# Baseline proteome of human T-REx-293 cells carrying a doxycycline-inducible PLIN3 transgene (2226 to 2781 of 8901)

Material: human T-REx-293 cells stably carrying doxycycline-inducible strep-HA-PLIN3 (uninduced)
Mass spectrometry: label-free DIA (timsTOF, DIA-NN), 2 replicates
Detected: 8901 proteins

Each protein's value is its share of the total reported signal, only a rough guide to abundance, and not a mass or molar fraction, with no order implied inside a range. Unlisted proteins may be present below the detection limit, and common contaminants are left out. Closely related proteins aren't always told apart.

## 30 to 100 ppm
AATF Protein AATF
ABCB7 Iron-sulfur clusters transporter ABCB7, mitochondrial
ABI1 Abl interactor 1
ACAA1 3-ketoacyl-CoA thiolase, peroxisomal
ACO1 Cytoplasmic aconitate hydratase
ACOT1 Acyl-coenzyme A thioesterase 1
ACOX1 Peroxisomal acyl-coenzyme A oxidase 1
ACTN2 Alpha-actinin-2
ACYP1 Acylphosphatase-1
ADD3 Gamma-adducin
ADNP Activity-dependent neuroprotector homeobox protein
AGFG1 Arf-GAP domain and FG repeat-containing protein 1
AGL Glycogen debranching enzyme
AGTRAP Type-1 angiotensin II receptor-associated protein
AKAP12 A-kinase anchor protein 12
AKAP8 A-kinase anchor protein 8
AKAP8L A-kinase anchor protein 8-like
ALDH4A1 Delta-1-pyrroline-5-carboxylate dehydrogenase, mitochondrial
ALG3 Dol-P-Man:Man(5)GlcNAc(2)-PP-Dol alpha-1,3-mannosyltransferase
ALG5 Dolichyl-phosphate beta-glucosyltransferase
ANKFY1 Rabankyrin-5
ANO6 Anoctamin-6
AP3M1 AP-3 complex subunit mu-1
APP Amyloid-beta precursor protein
AQR RNA helicase aquarius
ARFIP1 Arfaptin-1
ARHGAP1 Rho GTPase-activating protein 1
ARIH1 E3 ubiquitin-protein ligase ARIH1
ARL6IP4 ADP-ribosylation factor-like protein 6-interacting protein 4
ARL8B ADP-ribosylation factor-like protein 8B
ARVCF Splicing regulator ARVCF
ASCC3 Activating signal cointegrator 1 complex subunit 3
ASPH Aspartyl/asparaginyl beta-hydroxylase
ATG3 Ubiquitin-like-conjugating enzyme ATG3
ATG7 Ubiquitin-like modifier-activating enzyme ATG7
ATL2 Atlastin-2
ATM Serine-protein kinase ATM
ATP6V0A1 V-type proton ATPase 116 kDa subunit a 1
ATP6V0A2 V-type proton ATPase 116 kDa subunit a 2
ATP6V1C1 V-type proton ATPase subunit C 1
ATRX Transcriptional regulator ATRX
ATXN2 Ataxin-2
AURKB Aurora kinase B
B2M Beta-2-microglobulin
BACC1 BPTF-associated chromatin complex component 1
BAG3 BAG family molecular chaperone regulator 3
BAIAP2L1 BAR/IMD domain-containing adapter protein 2-like 1
BCS1L Mitochondrial chaperone BCS1
BID BH3-interacting domain death agonist
BRD3 Bromodomain-containing protein 3
C19orf47 Uncharacterized protein C19orf47
C1orf174 UPF0688 protein C1orf174
CAB39 Calcium-binding protein 39
CAMK2D Calcium/calmodulin-dependent protein kinase type II subunit delta
CARS1 Cysteine--tRNA ligase, cytoplasmic
CARS2 Probable cysteine--tRNA ligase, mitochondrial
CAV1 Caveolin-1
CBS Cystathionine beta-synthase
CCDC43 Coiled-coil domain-containing protein 43
CCDC51 Mitochondrial potassium channel
CCDC8 Coiled-coil domain-containing protein 8
CD47 Leukocyte surface antigen CD47
CD81 CD81 antigen
CDC27 Cell division cycle protein 27 homolog
CDC40 Pre-mRNA-processing factor 17
CDH2 Cadherin-2
CDK5RAP3 CDK5 regulatory subunit-associated protein 3
CDK7 Cyclin-dependent kinase 7
CDK9 Cyclin-dependent kinase 9
CDKN2A Cyclin-dependent kinase inhibitor 2A
CDKN2AIP CDKN2A-interacting protein
CEBPZ CCAAT/enhancer-binding protein zeta
CEP85 Centrosomal protein of 85 kDa
CETN2 Centrin-2
CHD1 Chromodomain-helicase-DNA-binding protein 1
CHERP Calcium homeostasis endoplasmic reticulum protein
CHMP4A Charged multivesicular body protein 4a
CIR1 Corepressor interacting with RBPJ 1
CKAP2 Cytoskeleton-associated protein 2
CKS1B Cyclin-dependent kinases regulatory subunit 1
CLASP1 CLIP-associating protein 1
CLPB Mitochondrial disaggregase
CLPTM1L Lipid scramblase CLPTM1L
CMTR1 Cap-specific mRNA (nucleoside-2'-O-)-methyltransferase 1
CNOT3 CCR4-NOT transcription complex subunit 3
COPS6 COP9 signalosome complex subunit 6
COQ5 2-methoxy-6-polyprenyl-1,4-benzoquinol methylase, mitochondrial
COQ8B Atypical kinase COQ8B, mitochondrial
COX7A2L Cytochrome c oxidase subunit 7A2-like, mitochondrial
CPPED1 Serine/threonine-protein phosphatase CPPED1
CRK Adapter molecule crk
CSNK1E Casein kinase I isoform epsilon
CSTF1 Cleavage stimulation factor subunit 1
CTBP1 C-terminal-binding protein 1
CTSA Lysosomal protective protein
CTSB Cathepsin B
CTSZ Cathepsin Z
CUL1 Cullin-1
CWF19L1 CWF19-like protein 1
CWF19L2 CWF19-like protein 2
CYB5R1 NADH-cytochrome b5 reductase 1
CYBA Cytochrome b-245 light chain
CYFIP2 Cytoplasmic FMR1-interacting protein 2
CYP51A1 Lanosterol 14-alpha demethylase
DCK Deoxycytidine kinase
DCTN5 Dynactin subunit 5
DCUN1D5 DCN1-like protein 5
DDX51 ATP-dependent RNA helicase DDX51
DERA Deoxyribose-phosphate aldolase
DFFA DNA fragmentation factor subunit alpha
DHX16 Pre-mRNA-splicing factor ATP-dependent RNA helicase DHX16
DHX36 ATP-dependent DNA/RNA helicase DHX36
DIDO1 Death-inducer obliterator 1
DMAP1 DNA methyltransferase 1-associated protein 1
DNAJB6 DnaJ homolog subfamily B member 6
DNAJC16 DnaJ homolog subfamily C member 16
DNAJC19 Mitochondrial import inner membrane translocase subunit TIM14
DNAJC2 DnaJ homolog subfamily C member 2
DNAJC21 DnaJ homolog subfamily C member 21
DNPH1 5-hydroxymethyl-dUMP N-hydrolase
DPCD Protein DPCD
DPYSL5 Dihydropyrimidinase-related protein 5
DST Dystonin
ECHDC1 Ethylmalonyl-CoA decarboxylase
EHD4 EH domain-containing protein 4
EID2 EP300-interacting inhibitor of differentiation 2
EIF2B2 Translation initiation factor eIF2B subunit beta
EIF2B5 Translation initiation factor eIF2B subunit epsilon
EIF2D Eukaryotic translation initiation factor 2D
EIF4A2 Eukaryotic initiation factor 4A-II
ELMOD2 ELMO domain-containing protein 2
ELP1 Elongator complex protein 1
EMC7 Endoplasmic reticulum membrane protein complex subunit 7
EPHA2 Ephrin type-A receptor 2
ERGIC2 Endoplasmic reticulum-Golgi intermediate compartment protein 2
ESYT2 Extended synaptotagmin-2
EXOC1 Exocyst complex component 1
EXOSC1 Exosome complex component CSL4
EXOSC3 Exosome complex component RRP40
F11R Junctional adhesion molecule A
FAM120A Constitutive coactivator of PPAR-gamma-like protein 1
FAM136A Protein FAM136A
FANCD2 Fanconi anemia group D2 protein
FASTKD2 FAST kinase domain-containing protein 2, mitochondrial
FBN2 Fibrillin-2
FCF1 rRNA-processing protein FCF1 homolog
FDXR NADPH:adrenodoxin oxidoreductase, mitochondrial
FECH Ferrochelatase, mitochondrial
FHOD1 FH1/FH2 domain-containing protein 1
FLII Protein flightless-1 homolog
FMR1 Fragile X messenger ribonucleoprotein 1
FRG1 Protein FRG1
FUCA1 Tissue alpha-L-fucosidase
FUNDC2 FUN14 domain-containing protein 2
GAA Lysosomal alpha-glucosidase
GAMT Guanidinoacetate N-methyltransferase
GATAD2A Transcriptional repressor p66-alpha
GATD1 Glutamine amidotransferase-like class 1 domain-containing protein 1
GBA1 Lysosomal acid glucosylceramidase
GBF1 Golgi-specific brefeldin A-resistance guanine nucleotide exchange factor 1
GCC2 GRIP and coiled-coil domain-containing protein 2
GCDH Glutaryl-CoA dehydrogenase, mitochondrial
GFM2 Ribosome-releasing factor 2, mitochondrial
GIPC1 PDZ domain-containing protein GIPC1
GLA Alpha-galactosidase A
GLMN Glomulin
GMDS GDP-mannose 4,6 dehydratase
GMFB Glia maturation factor beta
GMNN Geminin
GNA13 Guanine nucleotide-binding protein subunit alpha-13
GNAQ Guanine nucleotide-binding protein G(q) subunit alpha
GNL3L Guanine nucleotide-binding protein-like 3-like protein
GNPNAT1 Glucosamine 6-phosphate N-acetyltransferase
GOLGA4 Golgin subfamily A member 4
GOLIM4 Golgi integral membrane protein 4
GOLT1B Vesicle transport protein GOT1B
GORASP2 Golgi reassembly-stacking protein 2
GOSR1 Golgi SNAP receptor complex member 1
GPAA1 GPI-anchor transamidase component GPAA1
GPN1 GPN-loop GTPase 1
GPX4 Phospholipid hydroperoxide glutathione peroxidase GPX4
GRAMD1A Protein Aster-A
GSK3A Glycogen synthase kinase-3 alpha
GSS Glutathione synthetase
GTF2B Transcription initiation factor IIB
GTF2E1 General transcription factor IIE subunit 1
GTF3C1 General transcription factor 3C polypeptide 1
GTF3C3 General transcription factor 3C polypeptide 3
GTF3C4 General transcription factor 3C polypeptide 4
GTF3C5 General transcription factor 3C polypeptide 5
GTPBP10 GTP-binding protein 10
GYG1 Glycogenin-1
HACL1 2-hydroxyacyl-CoA lyase 1
HAX1 HCLS1-associated protein X-1
HBS1L HBS1-like protein
HEXA Beta-hexosaminidase subunit alpha
HIBCH 3-hydroxyisobutyryl-CoA hydrolase, mitochondrial
HIKESHI Protein Hikeshi
HLA-B HLA class I histocompatibility antigen, B alpha chain
HLA-C HLA class I histocompatibility antigen, C alpha chain
HMGN5 High mobility group nucleosome-binding domain-containing protein 5
HSDL2 Hydroxysteroid dehydrogenase-like protein 2
IFT25 Intraflagellar transport protein 25 homolog
IGBP1 Immunoglobulin-binding protein 1
ILKAP Integrin-linked kinase-associated serine/threonine phosphatase 2C
INPPL1 Phosphatidylinositol 3,4,5-trisphosphate 5-phosphatase 2
INTS7 Integrator complex subunit 7
IPO8 Importin-8
IQGAP2 Ras GTPase-activating-like protein IQGAP2
ISY1 Pre-mRNA-splicing factor ISY1 homolog
IWS1 Protein IWS1 homolog
JUP Junction plakoglobin
KDM4D Lysine-specific demethylase 4D
KHDC4 KH homology domain-containing protein 4
KIAA2013 Uncharacterized protein KIAA2013
KIF1A Kinesin-like protein KIF1A
KIF20B Kinesin-like protein KIF20B
KIF21A Kinesin-like protein KIF21A
KIF2C Kinesin-like protein KIF2C
KIN DNA/RNA-binding protein KIN17
KNOP1 Lysine-rich nucleolar protein 1
KPNA4 Importin subunit alpha-3
KYAT3 Kynurenine--oxoglutarate transaminase 3
LACTB2 Endoribonuclease LACTB2
LAMB1 Laminin subunit beta-1
LARP4 La-related protein 4
LARP4B La-related protein 4B
LARP7 La-related protein 7
LCLAT1 Lysocardiolipin acyltransferase 1
LEMD3 Inner nuclear membrane protein Man1
LGALS3 Galectin-3
LGMN Legumain
LNPEP Leucyl-cystinyl aminopeptidase
LPCAT3 Lysophospholipid acyltransferase 5
LRRC41 Leucine-rich repeat-containing protein 41
LSM1 U6 snRNA-associated Sm-like protein LSm1
LSM3 U6 snRNA-associated Sm-like protein LSm3
LSR Lipolysis-stimulated lipoprotein receptor
M6PR Cation-dependent mannose-6-phosphate receptor
MACF1 Microtubule-actin cross-linking factor 1, isoforms 1/2/3/4/5
MACROD1 ADP-ribose glycohydrolase MACROD1
MAGT1 Dolichyl-diphosphooligosaccharide--protein glycosyltransferase subunit MAGT1
MAIP1 m-AAA protease-interacting protein 1, mitochondrial
MAK16 Protein MAK16 homolog
MAP2K2 Dual specificity mitogen-activated protein kinase kinase 2
MAPK3 Mitogen-activated protein kinase 3
MAPK9 Mitogen-activated protein kinase 9
MAX Protein max
MBD3 Methyl-CpG-binding domain protein 3
MBOAT7 Membrane-bound acylglycerophosphatidylinositol O-acyltransferase MBOAT7
MCAT Malonyl-CoA-acyl carrier protein transacylase, mitochondrial
MCM8 DNA helicase MCM8
MED1 Mediator of RNA polymerase II transcription subunit 1
METAP1 Methionine aminopeptidase 1
METTL5 rRNA N(6)-adenosine-methyltransferase METTL5
MFN2 Mitofusin-2
MGST3 Glutathione S-transferase 3, mitochondrial
MICU2 Calcium uptake protein 2, mitochondrial
MLF2 Myeloid leukemia factor 2
MLYCD Malonyl-CoA decarboxylase, mitochondrial
MMUT Methylmalonyl-CoA mutase, mitochondrial
MORF4L2 Mortality factor 4-like protein 2
MPC1 Mitochondrial pyruvate carrier 1
MPG DNA-3-methyladenine glycosylase
MPHOSPH10 U3 small nucleolar ribonucleoprotein protein MPP10
MPST 3-mercaptopyruvate sulfurtransferase
MRGBP MRG/MORF4L-binding protein
MRI1 Methylthioribose-1-phosphate isomerase
MRM3 rRNA methyltransferase 3, mitochondrial
MRPL1 Large ribosomal subunit protein uL1m
MRPL10 Large ribosomal subunit protein uL10m
MRPL17 Large ribosomal subunit protein bL17m
MRPL20 Large ribosomal subunit protein bL20m
MRPL24 Large ribosomal subunit protein uL24m
MRPL27 Large ribosomal subunit protein bL27m
MRPL30 Large ribosomal subunit protein uL30m
MRPL38 Large ribosomal subunit protein mL38
MRPL45 Large ribosomal subunit protein mL45
MRPL57 Large ribosomal subunit protein mL63
MRPS10 Small ribosomal subunit protein uS10m
MRPS11 Small ribosomal subunit protein uS11m
MRPS14 Small ribosomal subunit protein uS14m
MRPS15 Small ribosomal subunit protein uS15m
MRPS25 Small ribosomal subunit protein mS25
MRPS33 Small ribosomal subunit protein mS33
MRRF Ribosome-recycling factor, mitochondrial
MSH3 DNA mismatch repair protein Msh3
MSMO1 Methylsterol monooxygenase 1
MTX2 Metaxin-2
MYH14 Myosin-14
MYO1D Unconventional myosin-Id
NADK2 NAD kinase 2, mitochondrial
NCAPG2 Condensin-2 complex subunit G2
NCAPH Condensin complex subunit 2
NDRG3 Protein NDRG3
NDUFA11 NADH dehydrogenase [ubiquinone] 1 alpha subcomplex subunit 11
NEK9 Serine/threonine-protein kinase Nek9
NELFB Negative elongation factor B
NELFE Negative elongation factor E
NFS1 Cysteine desulfurase
NHSL3 NHS-like protein 3
NIPSNAP3A Protein NipSnap homolog 3A
NKAPL/NKAP NKAP-like protein
NLN Neurolysin, mitochondrial
NME4 Nucleoside diphosphate kinase, mitochondrial
NOP10 H/ACA ribonucleoprotein complex subunit 3
NSUN6 tRNA (cytosine(72)-C(5))-methyltransferase NSUN6
NT5C3A Cytosolic 5'-nucleotidase 3A
NT5DC2 5'-nucleotidase domain-containing protein 2
NUDT1 Oxidized purine nucleoside triphosphate hydrolase
NUDT4B/NUDT4 Diphosphoinositol polyphosphate phosphohydrolase NUDT4B
NUP160 Nuclear pore complex protein Nup160
NUP188 Nucleoporin NUP188
NUP214 Nuclear pore complex protein Nup214
NUP37 Nucleoporin Nup37
NUP42 Nucleoporin NUP42
NXN Nucleoredoxin
OCIAD1 OCIA domain-containing protein 1
OGFR Opioid growth factor receptor
OPA1 Dynamin-like GTPase OPA1, mitochondrial
OSBP Oxysterol-binding protein 1
OSGEP tRNA N6-adenosine threonylcarbamoyltransferase
OSTF1 Osteoclast-stimulating factor 1
PAF1 RNA polymerase II-associated factor 1 homolog
PAK1IP1 p21-activated protein kinase-interacting protein 1
PANK4 4'-phosphopantetheine phosphatase
PARN Poly(A)-specific ribonuclease PARN
PBDC1 Protein PBDC1
PCLAF PCNA-associated factor
PCM1 Pericentriolar material 1 protein
PDCD2L Programmed cell death protein 2-like
PDXK Pyridoxal kinase
PEA15 Astrocytic phosphoprotein PEA-15
PEPD Xaa-Pro dipeptidase
PEX14 Peroxisomal membrane protein PEX14
PGP Glycerol-3-phosphate phosphatase
PHAX Phosphorylated adapter RNA export protein
PHF14 PHD finger protein 14
PHRF1 PHD and RING finger domain-containing protein 1
PIAS4 E3 SUMO-protein ligase PIAS4
PICALM Phosphatidylinositol-binding clathrin assembly protein
PIGK GPI-anchor transamidase
PIGS GPI-anchor transamidase component PIGS
PIP4K2C Phosphatidylinositol 5-phosphate 4-kinase type-2 gamma
PKMYT1 Membrane-associated tyrosine- and threonine-specific cdc2-inhibitory kinase
PLBD2 Putative phospholipase B-like 2
PLCG1 1-phosphatidylinositol 4,5-bisphosphate phosphodiesterase gamma-1
PLK1 Serine/threonine-protein kinase PLK1
PLOD2 Procollagen-lysine,2-oxoglutarate 5-dioxygenase 2
PLOD3 Multifunctional procollagen lysine hydroxylase and glycosyltransferase LH3
PLPBP Pyridoxal phosphate homeostasis protein
PM20D2 Xaa-Arg dipeptidase
PMM1 Phosphomannomutase 1
POGZ Pogo transposable element with ZNF domain
POLA1 DNA polymerase alpha catalytic subunit
POLR1A DNA-directed RNA polymerase I subunit RPA1
POLR1G DNA-directed RNA polymerase I subunit RPA34
PON2 Serum paraoxonase/arylesterase 2
POP1 Ribonucleases P/MRP protein subunit POP1
POP7 Ribonuclease P protein subunit p20
PPIE Peptidyl-prolyl cis-trans isomerase E
PPIG Peptidyl-prolyl cis-trans isomerase G
PPP1R10 Serine/threonine-protein phosphatase 1 regulatory subunit 10
PPP1R8 Nuclear inhibitor of protein phosphatase 1
PPP3CA Protein phosphatase 3 catalytic subunit alpha
PPP4R2 Serine/threonine-protein phosphatase 4 regulatory subunit 2
PRC1 Protein regulator of cytokinesis 1
PRCC Proline-rich protein PRCC
PRCP Lysosomal Pro-X carboxypeptidase
PRIM1 DNA primase small subunit
PRKAB1 5'-AMP-activated protein kinase subunit beta-1
PRKACA/PRKACB cAMP-dependent protein kinase catalytic subunit alpha
PRKAR2A cAMP-dependent protein kinase type II-alpha regulatory subunit
PRKRA Interferon-inducible double-stranded RNA-dependent protein kinase activator A
PRP4K Serine/threonine-protein kinase PRP4 homolog
PRPF31 U4/U6 small nuclear ribonucleoprotein Prp31
PRXL2A Peroxiredoxin-like 2A
PSMD10 26S proteasome non-ATPase regulatory subunit 10
PSMD9 26S proteasome non-ATPase regulatory subunit 9
PSME2 Proteasome activator complex subunit 2
PTBP3 Polypyrimidine tract-binding protein 3
PTGFRN Prostaglandin F2 receptor negative regulator
PTK7 Inactive tyrosine-protein kinase 7
PTPN13 Tyrosine-protein phosphatase non-receptor type 13
PTPRF Receptor-type tyrosine-protein phosphatase F
PYGM Glycogen phosphorylase, muscle form
QPCTL Glutaminyl-peptide cyclotransferase-like protein
QRSL1 Glutamyl-tRNA(Gln) amidotransferase subunit A, mitochondrial
RAB12 Ras-related protein Rab-12
RAB23 Ras-related protein Rab-23
RAB3IP Rab-3A-interacting protein
RABL3 Rab-like protein 3
RABL6 Rab-like protein 6
RAD21 Double-strand-break repair protein rad21 homolog
RAD23A UV excision repair protein RAD23 homolog A
RANBP10 Ran-binding protein 10
RBBP6 E3 ubiquitin-protein ligase RBBP6
RBM12B RNA-binding protein 12B
RBM26 RNA-binding protein 26
RCOR1 REST corepressor 1
RETREG3 Reticulophagy regulator 3
RFC1 Replication factor C subunit 1
RGS10 Regulator of G-protein signaling 10
RHOT1 Mitochondrial Rho GTPase 1
RIDA 2-iminobutanoate/2-iminopropanoate deaminase
RIOK2 Serine/threonine-protein kinase RIO2
RNF126 E3 ubiquitin-protein ligase RNF126
RNF2 E3 ubiquitin-protein ligase RING2
RNF40 E3 ubiquitin-protein ligase BRE1B
RPL26L1 Ribosomal protein uL24-like
RPP25L Ribonuclease P protein subunit p25-like protein
RPP30 Ribonuclease P protein subunit p30
RPS6KA3 Ribosomal protein S6 kinase alpha-3
RRAS2 Ras-related protein R-Ras2
RRP7A Ribosomal RNA-processing protein 7 homolog A
RTF2 Replication termination factor 2
SAMD4B Protein Smaug homolog 2
SAP30BP SAP30-binding protein
SART3 Spliceosome associated factor 3, U4/U6 recycling protein
SCCPDH Saccharopine dehydrogenase-like oxidoreductase
SCD Stearoyl-CoA desaturase
SCIN Scinderin
SCML2 Sex comb on midleg-like protein 2
SCRIB Protein scribble homolog
SCRN1 Secernin-1
SCYL2 SCY1-like protein 2
SDHC Succinate dehydrogenase cytochrome b560 subunit, mitochondrial
SEC23IP SEC23-interacting protein
SEC24B Protein transport protein Sec24B
SELENBP1 Methanethiol oxidase
SELENOF Selenoprotein F
SEPTIN8 Septin-8
SFN 14-3-3 protein sigma
SGPL1 Sphingosine-1-phosphate lyase 1
SIGMAR1 Sigma non-opioid intracellular receptor 1
SIRT2 NAD-dependent protein deacetylase sirtuin-2
SKIC2 Superkiller complex protein 2
SLC25A24 Mitochondrial adenyl nucleotide antiporter SLC25A24
SLC38A1 Sodium-coupled neutral amino acid symporter 1
SLC4A1AP Kanadaptin
SLFN11 Schlafen family member 11
SLK STE20-like serine/threonine-protein kinase
SLU7 Pre-mRNA-splicing factor SLU7
SMARCB1 SWI/SNF-related matrix-associated actin-dependent regulator of chromatin subfamily B member 1
SMARCD2 SWI/SNF-related matrix-associated actin-dependent regulator of chromatin subfamily D member 2
SMC5 Structural maintenance of chromosomes protein 5
SMCHD1 Structural maintenance of chromosomes flexible hinge domain-containing protein 1
SMG1 Serine/threonine-protein kinase SMG1
SMNDC1 Survival of motor neuron-related-splicing factor 30
SMPD4 Sphingomyelin phosphodiesterase 4
SNAP29 Synaptosomal-associated protein 29
SNAPIN SNARE-associated protein Snapin
SNF8 Vacuolar-sorting protein SNF8
SNTB2 Beta-2-syntrophin
SNX1 Sorting nexin-1
SNX27 Sorting nexin-27
SNX9 Sorting nexin-9
SPAST Spastin
SPTLC1 Serine palmitoyltransferase 1
SREK1 Splicing regulatory glutamine/lysine-rich protein 1
SSU72 RNA polymerase II subunit A C-terminal domain phosphatase SSU72
STAT1 Signal transducer and activator of transcription 1-alpha/beta
STAT3 Signal transducer and activator of transcription 3
STK26 Serine/threonine-protein kinase 26
STK4 Serine/threonine-protein kinase 4
STRBP Spermatid perinuclear RNA-binding protein
STRN3 Striatin-3
SURF1 Surfeit locus protein 1
SURF6 Surfeit locus protein 6
SYF2 Pre-mRNA-splicing factor SYF2
SYMPK Symplekin
TAMM41 Phosphatidate cytidylyltransferase, mitochondrial
TATDN1 Deoxyribonuclease TATDN1
TBC1D10B TBC1 domain family member 10B
TBCD Tubulin-specific chaperone D
TBL1XR1 F-box-like/WD repeat-containing protein TBL1XR1
TCAF1 TRPM8 channel-associated factor 1
TELO2 Telomere length regulation protein TEL2 homolog
TERF2IP Telomeric repeat-binding factor 2-interacting protein 1
TFCP2 Alpha-globin transcription factor CP2
TFDP1 Transcription factor Dp-1
TFIP11 Tuftelin-interacting protein 11
THEM6 Protein THEM6
THOC1 THO complex subunit 1
THOC7 THO complex subunit 7
TIGAR Fructose-2,6-bisphosphatase TIGAR
TIMM17B Mitochondrial import inner membrane translocase subunit Tim17-B
TJP2 Tight junction protein 2
TK1 Thymidine kinase, cytosolic
TMEM115 Transmembrane protein 115
TMEM165 Putative divalent cation/proton antiporter TMEM165
TMEM205 Transmembrane protein 205
TMEM230 Transmembrane protein 230
TMEM259 Membralin
TMEM65 Transmembrane protein 65
TMX3 Protein disulfide-isomerase TMX3
TMX4 Thioredoxin-related transmembrane protein 4
TNPO3 Transportin-3
TOMM22 Mitochondrial import receptor subunit TOM22 homolog
TOR1A Torsin-1A
TP53BP1 TP53-binding protein 1
TP53RK EKC/KEOPS complex subunit TP53RK
TPP1 Tripeptidyl-peptidase 1
TPX2 Targeting protein for Xklp2
TRAFD1 TRAF-type zinc finger domain-containing protein 1
TRIM56 E3 ubiquitin-protein ligase TRIM56
TRIP12 E3 ubiquitin-protein ligase TRIP12
TRMT1L tRNA (guanine(27)-N(2))-dimethyltransferase
TRMT6 tRNA (adenine(58)-N(1))-methyltransferase non-catalytic subunit TRM6
TRNT1 CCA tRNA nucleotidyltransferase 1, mitochondrial
TSC1 Hamartin
TSNAX Translin-associated protein X
TTN Titin
TUBA4A Tubulin alpha-4A chain
TUBG1 Tubulin gamma-1 chain
TWF2 Twinfilin-2
TXLNG Gamma-taxilin
UBA6 Ubiquitin-like modifier-activating enzyme 6
UBAP2 Ubiquitin-associated protein 2
UBE2A Ubiquitin-conjugating enzyme E2 A
UBE2C Ubiquitin-conjugating enzyme E2 C
UBE2E1/UBE2E3/UBE2E2 Ubiquitin-conjugating enzyme E2 E1
UBE2O (E3-independent) E2 ubiquitin-conjugating enzyme
UBE2Z Ubiquitin-conjugating enzyme E2 Z
UBFD1 Ubiquitin domain-containing protein UBFD1
UBR4 E3 ubiquitin-protein ligase UBR4
UBXN4 UBX domain-containing protein 4
UBXN7 UBX domain-containing protein 7
UCHL3 Ubiquitin carboxyl-terminal hydrolase isozyme L3
UFC1 Ubiquitin-fold modifier-conjugating enzyme 1
UQCC1 Ubiquinol-cytochrome c reductase complex assembly factor 1
UTP14A U3 small nucleolar RNA-associated protein 14 homolog A
UTP25 U3 small nucleolar RNA-associated protein 25 homolog
UTP3 Something about silencing protein 10
VTA1 Vacuolar protein sorting-associated protein VTA1 homolog
WASF2 Actin-binding protein WASF2
WDR26 WD repeat-containing protein 26
WDR44 WD repeat-containing protein 44
WDR46 WD repeat-containing protein 46
WDR48 WD repeat-containing protein 48
WDR74 WD repeat-containing protein 74
YEATS4 YEATS domain-containing protein 4
YIPF6 Protein YIPF6
YKT6 Synaptobrevin homolog YKT6
YLPM1 YLP motif-containing protein 1
YTHDF3 YTH domain-containing family protein 3
YY1 Transcriptional repressor protein YY1
ZBTB11 Zinc finger and BTB domain-containing protein 11
ZC3H14 Zinc finger CCCH domain-containing protein 14
ZC3H18 Zinc finger CCCH domain-containing protein 18
ZFYVE16 Zinc finger FYVE domain-containing protein 16
ZNF143 Zinc finger protein 143
ZNF267 Zinc finger protein 267
ZNF622 Cytoplasmic 60S subunit biogenesis factor ZNF622
ZPR1 Zinc finger protein ZPR1
ZW10 Centromere/kinetochore protein zw10 homolog